## Protein AATF (AATF) in Homo sapiens [Q9NY61] (entries 1 to 205 of 617)

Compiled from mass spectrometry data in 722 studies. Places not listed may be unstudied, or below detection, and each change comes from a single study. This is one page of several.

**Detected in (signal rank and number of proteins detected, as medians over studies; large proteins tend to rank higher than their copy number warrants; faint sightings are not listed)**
- KYSE-270 cells  #1000 of 8300 (1 study)
- MD55A3 cells  #1200 of 7700 (1 study)
- RC-K8 cells  #1200 of 7800 (1 study)
- SU.86.86 cells  #1200 of 7900 (1 study)
- NCI-H929 cells  #1300 of 8500 (1 study)
- lung microvascular endothelial cells  #1100 of 4600 (1 study)
- A549-ACE2 cells (Homo sapiens with Severe acute respiratory syndrome-related coronavirus)  #1200 of 5700 (1 study)
- AMO-1 cells  #990 of 3900 (2 studies, 820 to 1200)
- HMC3 cells  #1400 of 8100 (2 studies, 1300 to 1600)
- PSN1 cells  #1500 of 8900 (1 study)
- HFFF-TERT fibroblasts (Homo sapiens with human cytomegalovirus)  #1200 of 5800 (1 study)
- 1321N1 cells  #1700 of 11000 (1 study)
- RKO cells  #1300 of 5900 (7 studies, 890 to 2600)
- TIG-3 cells  #1400 of 6700 (1 study)
- KCNR cells  #1600 of 8700 (1 study)
- cancer cell lines  #1400 of 6900 (2 studies, 1200 to 1700)
- NBL-S cells  #1100 of 3900 (1 study)
- JJN-3 cells  #1600 of 8400 (1 study)
- pancreatic cancer cells  #1400 of 6300 (3 studies, 900 to 2000)
- OV231 cells  #1500 of 7200 (1 study)
- QBI-293 cells  #1500 of 7000 (1 study)
- RH36 cells  #1200 of 4300 (1 study)
- 1411H cells  #850 of 2100 (1 study)
- N/TERT-1 keratinocytes  #1600 of 6900 (1 study)
- D283 Med cells  #1900 of 9600 (1 study)
- U2OS cells  #1400 of 5000 (17 studies, middle half 1200 to 1900)
- MAST109 cells  #1900 of 8700 (1 study)
- KM12 cells  #1500 of 5500 (2 studies, 770 to 2200)
- A375R cells  #1500 of 5600 (1 study)
- MIA PaCa-2 cells  #1600 of 6100 (9 studies, middle half 1500 to 2300)
- 451Lu cells  #1300 of 4000 (1 study)
- HCT116 cells  #1600 of 5800 (27 studies, middle half 1400 to 2200)
- neuroblastoma cells  #1100 of 2700 (2 studies, 680 to 1500)
- BeWo b30 cells  #1300 of 4000 (1 study)
- Mast97 cells  #1900 of 8700 (1 study)
- Huh7 cells (Homo sapiens with MERS coronavirus)  #1700 of 6900 (1 study)
- A549 cells (Homo sapiens with Human adenovirus C serotype 5)  #1600 of 5600 (1 study)
- PEO1 cells  #1700 of 6300 (1 study)
- NCI-H1568 cells  #1800 of 7200 (1 study)
- SK-MEL-239 cells  #1400 of 4700 (1 study)
- SK-N-BE(2) cells (Homo sapiens with Human alphaherpesvirus 3)  #1600 of 5600 (1 study)
- Flp-In 293 cells  #1900 of 7700 (1 study)
- giant cell tumor of bone cells  #1800 of 7000 (1 study)
- cultured breast cell line  #1800 of 6900 (1 study)
- osteosarcoma cells  #1800 of 7100 (1 study)
- HMy2.C1R cells  #1900 of 7700 (1 study)
- 1BR3-hTERT cells  #1900 of 7400 (1 study)
- prostate cancer cells  #2000 of 8400 (2 studies, 1400 to 2600)
- VL-17A cells  #1700 of 6100 (1 study)
- HepAD38 cells  #1400 of 4400 (1 study)
- colon cancer cells  #1700 of 6100 (1 study)
- SK-BR-3 cells  #1700 of 5700 (2 studies, 1500 to 1800)
- MEL202 R625G-DEG cells  #2000 of 7900 (1 study)
- 293T cells  #1900 of 7600 (1 study)
- HL-60 cells  #1700 of 5500 (4 studies, 1400 to 2300)
- SKOV3-IP1 cells  #1800 of 6300 (1 study)
- OCI cells  #1200 of 2900 (1 study)
- 293T cells (Homo sapiens with Severe acute respiratory syndrome coronavirus 2)  #2000 of 7600 (1 study)
- A549 cells (Homo sapiens with Simian adenovirus Y25 with Severe acute respiratory syndrome coronavirus 2)  #1800 of 6400 (1 study)
- naive pluripotent stem cells  #1500 of 4300 (1 study)
- BT-20 cells  #2000 of 8100 (1 study)
- prostate tumor orthograft (Homo sapiens with Mus musculus)  #1200 of 3000 (1 study)
- RCC4 cells  #1900 of 6300 (1 study)
- hESC-derived organoids  #2000 of 7200 (1 study)
- SK-MEL-147 cells  #2100 of 8000 (1 study)
- KBM-7 cells  #2000 of 7500 (1 study)
- MRC-5 cells  #1400 of 3500 (1 study)
- bladder cancer cell lines  #1700 of 4900 (1 study)
- MO3.13 cells  #970 of 1700 (2 studies, 890 to 1100)
- A549 cells (Homo sapiens with Influenza A virus)  #2200 of 8600 (3 studies, 1700 to 2600)
- MCF10A cells  #1900 of 6300 (7 studies, 1500 to 4000)
- ACH-3P cells  #1200 of 2600 (1 study)
- RD cells  #2100 of 7700 (2 studies, 1900 to 2300)
- PLB-985 cells  #1900 of 5900 (1 study)
- CD4+ T cells  #2100 of 7700 (2 studies, 890 to 3400)
- LP-1 cells  #2200 of 8100 (1 study)
- tonsil  #1700 of 5000 (1 study)
- TT cells  #2200 of 8100 (1 study)
- A549 cells  #2000 of 6300 (24 studies, middle half 1800 to 2500)
- urothelial tumoroids  #1500 of 3800 (1 study)
- CHLA-266 cells  #1300 of 2700 (1 study)
- lymphoblastoid cells  #1300 of 2700 (1 study)
- EBC-1 cells  #1800 of 5000 (2 studies, 1100 to 2500)
- ME-1 cells  #1900 of 5800 (1 study)
- HepG2 cells  #2000 of 6400 (18 studies, middle half 1800 to 2500)
- A431 cells  #2200 of 8000 (2 studies, 1800 to 2700)
- KG-1 cells  #2000 of 6000 (1 study)
- imBMEP-A cells  #1500 of 3500 (1 study)
- H460 cells  #1800 of 4800 (2 studies, 1200 to 2300)
- NALM-6 cells  #2300 of 8100 (1 study)
- Huh7 xenograft tumor (Homo sapiens with Mus musculus)  #1700 of 4400 (1 study)
- TEX cells  #2100 of 6800 (1 study)
- patient-derived tumoroids  #2100 of 6600 (1 study)
- MDA-MB-231-LM2 cells  #1900 of 5600 (1 study)
- OVCAR-3 cells  #2400 of 8700 (2 studies, 2300 to 2500)
- A375 cells  #2000 of 6000 (12 studies, middle half 1600 to 2400)
- colorectal cancer organoids  #2000 of 6200 (3 studies, 1900 to 2900)
- A549-ACE2 cells (Homo sapiens with Severe acute respiratory syndrome coronavirus 2)  #2000 of 5700 (3 studies, 1300 to 2300)
- SK-MEL-2 cells  #2100 of 6600 (1 study)
- Hs 578T cells  #2000 of 5600 (2 studies, 1500 to 2500)
- VM-Cub-1 cells  #1300 of 2400 (1 study)
- RD cells (Homo sapiens with Enterovirus A71)  #1300 of 2600 (1 study)
- A549-ACE2 cells  #2000 of 5700 (3 studies, 1200 to 2200)
- SK-N-BE(2)-C cells  #1800 of 4700 (1 study)
- HAP1 cells  #2200 of 7100 (11 studies, middle half 1800 to 2400)
- HT-1080 cells  #2100 of 6600 (4 studies, 1900 to 2700)
- ERα-CALUX cells  #1800 of 4700 (1 study)
- LS180 cells  #2700 of 11000 (1 study)
- K562 cells  #2100 of 6100 (21 studies, middle half 1400 to 2300)
- BLM cells  #2300 of 7700 (1 study)
- SIG-M5 cells  #2000 of 5800 (1 study)
- 22Rv1 cells  #2000 of 5600 (6 studies, 1400 to 3800)
- SK-MEL-28 cells  #2200 of 7000 (2 studies, 1900 to 2500)
- Ewing sarcoma xenograft tumors (Homo sapiens with Mus musculus)  #2000 of 5600 (1 study)
- HEL92.1.7 cells  #2000 of 5800 (1 study)
- Jurkat cells  #2200 of 6500 (14 studies, middle half 1500 to 3100)
- SW1463 cells  #2500 of 8600 (1 study)
- iPSC-derived cardiac cells  #2200 of 6800 (1 study)
- urothelial tumor cells  #1600 of 3700 (1 study)
- SW1990 cells  #2300 of 7000 (1 study)
- RPMI-8226 cells  #2100 of 6200 (2 studies, 1400 to 2800)
- stem cell-derived cerebral organoids  #2000 of 5600 (1 study)
- T-REx-293 cells  #2300 of 7100 (2 studies, 1900 to 2700)
- tumor pericytes  #2000 of 5600 (1 study)
- Huh1 cells  #2100 of 5900 (2 studies, 1900 to 2200)
- Caco-2 cells  #2100 of 5700 (4 studies, 780 to 3200)
- cultured cancer cells  #2500 of 8300 (1 study)
- SUM159PT cells  #2000 of 5600 (6 studies, 720 to 2800)
- gastric cancer cell lines  #2400 of 7500 (1 study)
- acute myeloid leukemia cells  #1800 of 4300 (1 study)
- lymphoma cell lines  #2600 of 9100 (1 study)
- SW480 cells  #2300 of 6900 (7 studies, 1700 to 4000)
- Huh7 cells  #2400 of 7400 (9 studies, middle half 2000 to 2600)
- SEM cells  #2500 of 8100 (1 study)
- SeAx cells  #1600 of 3500 (1 study)
- trophectoderm-like cells  #2600 of 8600 (1 study)
- bone marrow mesenchymal stem cells  #2300 of 7100 (1 study)
- pericytes (Homo sapiens with Severe acute respiratory syndrome coronavirus 2)  #2300 of 6500 (1 study)
- MOLM-13 cells  #2000 of 4800 (4 studies, 1200 to 2600)
- HEK293 cells  #2300 of 6700 (36 studies, middle half 1700 to 2900)
- H1944 cells  #1500 of 2700 (1 study)
- NT2-D1 cells  #2000 of 4800 (1 study)
- NLF cells  #1700 of 3600 (1 study)
- HEK293T cells  #2200 of 5800 (30 studies, middle half 1600 to 2500)
- induced pluripotent stem cells  #2500 of 7500 (16 studies, middle half 1800 to 3100)
- MDA-MB-231 cells  #2200 of 5800 (18 studies, middle half 1800 to 3000)
- U937 cells  #2100 of 5400 (6 studies, 1900 to 2500)
- Huh7 cells (Homo sapiens with Severe acute respiratory syndrome coronavirus 2)  #2200 of 5900 (2 studies, 2000 to 2400)
- KG-1a cells  #2200 of 6000 (1 study)
- OCI-AML2 cells  #2100 of 5200 (2 studies, 1700 to 2500)
- EGI-1 cells  #2200 of 5800 (1 study)
- AsPC-1 cells  #2100 of 5300 (2 studies, 2000 to 2300)
- pericytes (Homo sapiens with Human immunodeficiency virus 1 with Severe acute respiratory syndrome coronavirus 2)  #2400 of 6500 (1 study)
- CuFi-5 cells  #1800 of 3700 (1 study)
- VCaP cells  #2500 of 7100 (1 study)
- iPSC-derived endothelial cells  #2400 of 6700 (1 study)
- HSC-6 cells  #1700 of 3200 (1 study)
- T-ALL cells  #2500 of 7500 (1 study)
- A549-hACE2 cells (Homo sapiens with Severe acute respiratory syndrome coronavirus 2)  #2400 of 6700 (1 study)
- LNCaP AI cells  #2400 of 6700 (1 study)
- stem cell-derived islets  #2000 of 4700 (1 study)
- NB4 cells  #2100 of 4900 (2 studies, 1800 to 2400)
- HEK293 Flp-In cells  #2700 of 8400 (1 study)
- valve interstitial cells  #2600 of 7600 (1 study)
- BE(2)-C cells  #2200 of 5400 (2 studies, 1700 to 2800)
- SW1710 cells  #1500 of 2500 (1 study)
- A549-hACE2 cells  #2400 of 6700 (1 study)
- THP-1 macrophages (Homo sapiens with Vaccinia virus)  #2500 of 7200 (1 study)
- MelJuSo cells  #2100 of 5000 (2 studies, 1800 to 2500)
- SNU-C5 cells (Homo sapiens with Escherichia coli)  #2900 of 9100 (1 study)
- HUVEC-CS cells  #2300 of 5900 (1 study)
- BT12 cells  #1500 of 2400 (1 study)
- A549 cells (Homo sapiens with Severe acute respiratory syndrome coronavirus 2)  #1900 of 4100 (4 studies, 1600 to 3300)
- Ramos cells  #2000 of 4300 (4 studies, 1500 to 2500)
- DLD-1 cells  #2300 of 5600 (6 studies, 1300 to 2800)
- Panc-1 cells  #2500 of 6600 (5 studies, 2000 to 3700)
- ABC-1 cells  #1700 of 3300 (1 study)
- OVCAR-8 cells  #2400 of 6300 (2 studies, 2300 to 2500)
- RT-112 cells  #1500 of 2600 (1 study)
- iPSC-derived cardiomyocytes  #2500 of 6500 (3 studies, 1600 to 4200)
- Expi293F cells  #1800 of 3400 (1 study)
- SH-SY5Y cells  #2700 of 7500 (12 studies, middle half 2200 to 3000)
- NCI-H1975 cells  #2700 of 7900 (1 study)
- AML blasts  #2300 of 5800 (2 studies, 1800 to 2900)
- diffuse intrinsic pontine glioma cells  #1600 of 2600 (1 study)
- LS1034 cells  #2700 of 7900 (1 study)
- SD-1 cells  #2300 of 5700 (1 study)
- EOL-1 cells  #2400 of 5900 (1 study)
- MV4-11 cells  #2500 of 6300 (6 studies, 1500 to 4100)
- Huh7 cells (Homo sapiens with SARS coronavirus)  #2500 of 6500 (1 study)
- urothelial cells  #2700 of 7500 (1 study)
- MM6 cells  #2400 of 5900 (1 study)
- HGEK-16 gingival keratinocytes (Homo sapiens with Aggregatibacter aphrophilus with Aggregatibacter actinomycetemcomitans)  #1800 of 3300 (1 study)
- PC-3 cells  #2700 of 7500 (5 studies, 1700 to 4000)
- MEG-01 cells  #2700 of 7300 (2 studies, 2300 to 3100)
- U1 cells (Homo sapiens with Human immunodeficiency virus 1)  #2500 of 6400 (1 study)
- RMG-1 cells  #1600 of 2500 (1 study)
- T cells  #2000 of 4000 (3 studies, 1800 to 3100)
- T24 cells  #2800 of 7700 (2 studies, 2500 to 3100)
- DAOY cells  #2700 of 7000 (1 study)
- NCI-H2030 cells  #2400 of 5600 (2 studies, 2100 to 2600)
- Patu-T cells  #1700 of 2800 (1 study)
- urothelial cells (Homo sapiens with BK polyomavirus)  #2800 of 7500 (1 study)
- SNU-C5 cells  #2900 of 8000 (1 study)
- Caco-2 cells (Homo sapiens with Severe acute respiratory syndrome coronavirus 2)  #2300 of 4900 (3 studies, 1100 to 3200)